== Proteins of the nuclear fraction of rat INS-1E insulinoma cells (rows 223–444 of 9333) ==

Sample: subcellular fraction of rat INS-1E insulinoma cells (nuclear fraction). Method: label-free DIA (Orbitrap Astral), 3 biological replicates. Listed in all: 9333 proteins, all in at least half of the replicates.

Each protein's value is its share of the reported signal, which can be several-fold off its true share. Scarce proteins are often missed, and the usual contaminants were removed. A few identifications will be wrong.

symbol	name	abundance (%)
Rnps1	RNA-binding protein with serine-rich domain 1	0.086
Hapln4	Hyaluronan and proteoglycan link protein 4	0.086
Rab3d	GTP-binding protein Rab-3D	0.086
Ndufs2	NADH dehydrogenase [ubiquinone] iron-sulfur protein 2, mitochondrial	0.085
Srsf6	Serine/arginine-rich splicing factor 6	0.085
Tpr	Nucleoprotein TPR	0.084
Ndufv1	NADH dehydrogenase [ubiquinone] flavoprotein 1, mitochondrial	0.084
Dnmt3a	DNA (cytosine-5)-methyltransferase 3A	0.084
Ddx23	RNA helicase	0.084
Aurkb	Aurora kinase B	0.084
Nup93	Nuclear pore complex protein Nup93	0.084
Rps19	Small ribosomal subunit protein eS19	0.083
Hdac1	Histone deacetylase 1	0.083
Ddx21	Nucleolar RNA helicase 2	0.083
Snrpd1	Small nuclear ribonucleoprotein Sm D1	0.082
Hdac2	Histone deacetylase 2	0.082
Tomm40	Translocase of outer mitochondrial membrane 40	0.082
Cpsf6	Cleavage and polyadenylation specificity factor subunit 6	0.082
Rangap1	Ran GTPase-activating protein 1	0.082
Ap2s1	AP-2 complex subunit sigma	0.081
Lmnb2	Lamin B2	0.081
Mt-co1	Cytochrome c oxidase subunit 1	0.08
Coro1c	Coronin	0.079
Snrpd3	Small nuclear ribonucleoprotein Sm D3	0.079
Ndufa11	NADH dehydrogenase [ubiquinone] 1 alpha subcomplex subunit 11	0.077
Rps23	Small ribosomal subunit protein uS12	0.076
Nudt21	Cleavage and polyadenylation specificity factor subunit 5	0.076
Atp6v0c	V-type proton ATPase 16 kDa proteolipid subunit c	0.075
Stxbp1	Syntaxin-binding protein 1	0.075
Wif1	Wnt inhibitory factor 1	0.074
Pabpc1	Polyadenylate-binding protein 1	0.074
Scrib	Scribble planar cell polarity protein	0.074
Ndufs4	NADH dehydrogenase [ubiquinone] iron-sulfur protein 4, mitochondrial	0.074
Nup98	Nuclear pore complex protein Nup98-Nup96	0.074
Atp6v0a1	V-type proton ATPase 116 kDa subunit a 1	0.073
Rps28	Small ribosomal subunit protein eS28	0.072
Ndufa8	NADH dehydrogenase [ubiquinone] 1 alpha subcomplex subunit 8	0.072
Eef1a2	Elongation factor 1-alpha 2	0.072
Slc25a1	Tricarboxylate transport protein, mitochondrial	0.072
Hspa9	Stress-70 protein, mitochondrial	0.072
Tpm3	Tropomyosin alpha-3 chain	0.072
Ddx46	Probable ATP-dependent RNA helicase DDX46	0.071
Tjp1	Tight junction protein ZO-1	0.071
Nup88	Nuclear pore complex protein Nup88	0.071
Plgrkt	Plasminogen receptor (KT)	0.071
Rps27a	Ubiquitin-ribosomal protein eS31 fusion protein	0.071
Cpe	Carboxypeptidase E	0.071
Gnb2	Guanine nucleotide-binding protein G(I)/G(S)/G(T) subunit beta-2	0.071
Fus	Fus RNA binding protein	0.071
Rpl36	Large ribosomal subunit protein eL36	0.07
Rpl35al10	Large ribosomal subunit protein eL33	0.07
Pds5b	Sister chromatid cohesion protein PDS5 homolog B	0.069
Lmo7	LIM domain 7	0.068
Tmpo	Solute carrier family 25 member 3	0.068
Phb1	Prohibitin 1	0.068
Luc7l2	RNA-binding protein Luc7-like	0.068
Rpl10	Large ribosomal subunit protein uL16	0.067
Ndufa6	NADH dehydrogenase [ubiquinone] 1 alpha subcomplex subunit 6	0.067
Srrt	Arsenite-resistance protein 2	0.066
Smarcd3	SWI/SNF related, matrix associated, actin dependent regulator of chromatin, subfamily d, member 3	0.065
Ctbp1	C-terminal-binding protein 1	0.065
Gtf3c5	General transcription factor 3C polypeptide 5	0.065
Rbmx	RNA-binding motif protein, X chromosome	0.065
Ilf2	Interleukin enhancer-binding factor 2	0.065
Dazap1	DAZ-associated protein 1	0.064
Uqcr10	Complex III subunit 9	0.064
Add1	Alpha-adducin	0.064
Ctnnd1	Catenin delta 1	0.064
Prpf8	Pre-mRNA-processing-splicing factor 8	0.064
Epb41l2	Erythrocyte membrane protein band 4.1-like 2	0.062
Smarcc2	SWI/SNF related, matrix associated, actin dependent regulator of chromatin, subfamily c, member 2	0.062
Alyref	Aly/REF export factor	0.062
U2surp	U2 snRNP-associated SURP motif-containing protein	0.061
Chchd3	Coiled-coil-helix-coiled-coil-helix domain containing 3	0.061
Mybbp1a	Myb-binding protein 1A	0.061
Sart1	U4/U6.U5 tri-snRNP-associated protein 1	0.061
Rpl32l1	Ribosomal protein L32 like 1	0.061
Ran	GTP-binding nuclear protein Ran	0.061
Rab1b	small monomeric GTPase	0.06
Ppib	Peptidyl-prolyl cis-trans isomerase B	0.06
Crmp1	Dihydropyrimidinase-related protein 1	0.06
Ube2i	SUMO-conjugating enzyme UBC9	0.06
Eef1a1l1	Eukaryotic translation elongation factor 1 alpha 1 like 1	0.06
Csnk2a1	Casein kinase II subunit alpha	0.059
Kif11	Kinesin-like protein KIF11	0.059
Atp6v1a	V-type proton ATPase catalytic subunit A	0.059
Snrnp200	U5 small nuclear ribonucleoprotein 200 kDa helicase	0.058
Atp6v1b2	V-type proton ATPase subunit B, brain isoform	0.058
Rab1a	small monomeric GTPase	0.058
Fip1l1	Pre-mRNA 3'-end-processing factor FIP1	0.058
Mylk	Myosin light chain kinase, smooth muscle	0.057
Nxf1	Nuclear RNA export factor 1	0.057
Ndufb10	NADH dehydrogenase [ubiquinone] 1 beta subcomplex subunit 10	0.057
Rbm15b	Putative RNA-binding protein 15B	0.057
Rae1	mRNA export factor	0.057
Nup160	Nucleoporin 160	0.057
Rplp1	Large ribosomal subunit protein P1	0.057
Nup43	LOC683983 protein	0.057
Rab2a	small monomeric GTPase	0.057
Nup35	Nucleoporin NUP35	0.057
Nme3	Nucleoside diphosphate kinase	0.057
Ctnnb1	Catenin beta-1	0.056
Pcbp3	Poly(rC) binding protein 3	0.056
Dynll1	Dynein light chain 1, cytoplasmic	0.056
H1-0	Histone H1.0	0.056
Ppp2r1a	Protein phosphatase 2 scaffold subunit A alpha	0.056
Safb2	Scaffold attachment factor B2	0.056
Ccar2	Cell cycle and apoptosis regulator 2	0.056
Xab2	Pre-mRNA-splicing factor SYF1	0.056
Cfl1	Cofilin-1	0.056
Ndufv2	NADH dehydrogenase [ubiquinone] flavoprotein 2, mitochondrial	0.055
Ndufb5	NADH dehydrogenase [ubiquinone] 1 beta subcomplex subunit 5, mitochondrial	0.055
Slc25a13	Electrogenic aspartate/glutamate antiporter SLC25A13, mitochondrial	0.055
Uqcrfs1	Cytochrome b-c1 complex subunit Rieske, mitochondrial	0.055
Ywhag	14-3-3 protein gamma	0.055
Seh1l	Nucleoporin SEH1	0.055
Smu1	WD40 repeat-containing protein SMU1	0.055
Slc25a3	Solute carrier family 25 member 3	0.054
Nup85	Nuclear pore complex protein Nup85	0.054
Snrnp70	U1 small nuclear ribonucleoprotein 70 kDa	0.054
Mt-nd5	NADH-ubiquinone oxidoreductase chain 5	0.054
Nme1	Nucleoside diphosphate kinase A	0.054
Erp44	Endoplasmic reticulum protein 44	0.053
Fxr1	RNA-binding protein FXR1	0.053
Mcm7	DNA replication licensing factor MCM7	0.053
Ddx1	ATP-dependent RNA helicase DDX1	0.053
Mt-nd1	NADH-ubiquinone oxidoreductase chain 1	0.053
Adnp	Activity-dependent neuroprotector homeobox protein	0.053
Sf3b1	Splicing factor 3B subunit 1	0.053
Ndufa13	NADH dehydrogenase [ubiquinone] 1 alpha subcomplex subunit 13	0.053
ENSRNOG00000063333	Small nuclear ribonucleoprotein G	0.053
Mta2	Metastasis associated 1 family, member 2	0.052
Actr3	Actin-related protein 3	0.052
Tjp2	Tight junction protein 2	0.052
Aaas	Aladin	0.052
Nup107	Nuclear pore complex protein	0.051
Phf10	PHD finger protein 10	0.051
Nup50	Nuclear pore complex protein Nup50	0.051
Ckmt1	Creatine kinase U-type, mitochondrial	0.051
Rab5c	small monomeric GTPase	0.051
Zfp512	Zinc finger protein 512	0.051
Rbbp4	RB binding protein 4, chromatin remodeling factor like 1	0.05
Ccdc86	Coiled-coil domain-containing protein 86	0.05
Gnai2	Guanine nucleotide-binding protein G(i) subunit alpha-2	0.05
Fxr2	FMR1 autosomal homolog 2	0.05
H4c2	Histone H4	0.05
Nup210	Nuclear pore membrane glycoprotein 210	0.05
Rps15	Small ribosomal subunit protein uS19	0.049
Dnajb11	DnaJ homolog subfamily B member 11	0.049
Snrpd2	snRNP core protein D2	0.049
Eftud2	116 kDa U5 small nuclear ribonucleoprotein component	0.049
Sorbs2	Sorbin and SH3 domain containing 2	0.049
Snrpb	Small nuclear ribonucleoprotein-associated protein B	0.048
Pcbp1	Poly(rC) binding protein 1	0.048
Atp6v0d1	V-type proton ATPase subunit	0.048
Rcc1	Regulator of chromosome condensation 1	0.048
Add3	Gamma-adducin	0.047
Rps29	Small ribosomal subunit protein uS14	0.047
Rbfox2	RNA binding protein fox-1 homolog 2	0.047
Rps2-ps44	40S ribosomal protein S2	0.047
Tomm20	Mitochondrial import receptor subunit TOM20 homolog	0.047
Lyn	Tyrosine-protein kinase Lyn	0.047
Smarca4	SWI/SNF related, matrix associated, actin dependent regulator of chromatin, subfamily a, member 4	0.047
Chtopl1	Chromatin target of PRMT1-like 1	0.046
Pspc1	Paraspeckle component 1	0.046
Ndufs5	NADH dehydrogenase [ubiquinone] iron-sulfur protein 5	0.046
Ctnna1	Catenin alpha-1	0.046
Cdc5l	Cell division cycle 5-like protein	0.046
Rps12l11	40S ribosomal protein S12	0.046
Prkar1b	cAMP-dependent protein kinase type I-beta regulatory subunit	0.046
Slc2a2	Solute carrier family 2, facilitated glucose transporter member 2	0.046
Dhx15	RNA helicase	0.046
Kdm1a	Lysine-specific histone demethylase 1A	0.046
Arf5	ADP-ribosylation factor 5	0.046
Hspd1	60 kDa heat shock protein, mitochondrial	0.046
Luc7l1	LUC7-like	0.045
Cox6b1	Cytochrome c oxidase subunit 6B1	0.045
Ddx39a	ATP-dependent RNA helicase DDX39A	0.045
Eed	Polycomb protein EED	0.045
Rpn1	Dolichyl-diphosphooligosaccharide--protein glycosyltransferase subunit 1	0.045
Ndufa4	Cytochrome c oxidase subunit NDUFA4	0.044
Hyou1	Hypoxia up-regulated protein 1	0.044
Mylk2	Myosin light chain kinase 2, skeletal/cardiac muscle	0.044
Fbl	rRNA 2'-O-methyltransferase fibrillarin	0.044
Ndufb4	NADH dehydrogenase [ubiquinone] 1 beta subcomplex subunit 4	0.044
Mt-nd2	NADH-ubiquinone oxidoreductase chain 2	0.043
Plekha6	Pleckstrin homology domain containing A6	0.043
Atp5po	ATP synthase peripheral stalk subunit OSCP, mitochondrial	0.043
Rpl22l2	Ribosomal protein L22-like 2	0.043
Zfp394	ATP synthase membrane subunit f	0.043
Tut1	Elongation factor 1-gamma	0.043
Hnrnpr	Heterogeneous nuclear ribonucleoprotein Q	0.043
P4hb	Protein disulfide-isomerase	0.043
Nup153	Nuclear pore complex protein Nup153	0.042
Nup214	Nucleoporin 214	0.042
Rtcb	RNA-splicing ligase RtcB homolog	0.042
Arpc4	Actin-related protein 2/3 complex subunit 4	0.042
Kpna6	Importin subunit alpha	0.042
Pnn	Pinin	0.042
Cbx5	Cbx5 protein	0.042
Ndufc2	NADH dehydrogenase [ubiquinone] 1 subunit C2	0.042
Ndufb7	NADH dehydrogenase [ubiquinone] 1 beta subcomplex subunit 7	0.042
Mcm3	DNA replication licensing factor MCM3	0.041
Helz	Helicase with zinc finger	0.041
Ywhaz	14-3-3 protein zeta/delta	0.041
Rpl28l4	Large ribosomal subunit protein eL28	0.041
Dst	Dystonin	0.041
Bckdk	Branched-chain alpha-ketoacid dehydrogenase kinase	0.041
Atp6v1h	V-type proton ATPase subunit H	0.041
Actr1a	Actin related protein 1A	0.041
Prpf6	Pre-mRNA-processing factor 6	0.041
Ring1	E3 ubiquitin-protein ligase RING1	0.041
Baz1b	Tyrosine-protein kinase BAZ1B	0.041
Rps5	Small ribosomal subunit protein uS7	0.041
Ndufb6	NADH dehydrogenase [ubiquinone] 1 beta subcomplex subunit 6	0.041
Cyc1	Cytochrome c-1	0.041
Rab3c	Ras-related protein Rab-3C	0.041
Rpl30l1	Large ribosomal subunit protein eL30	0.041
Tnpo1	Transportin-1	0.04
Nipsnap1	Nipsnap homolog 1	0.04
Rab7a	Ras-related protein Rab-7a	0.04
Mdh2	Malate dehydrogenase, mitochondrial	0.04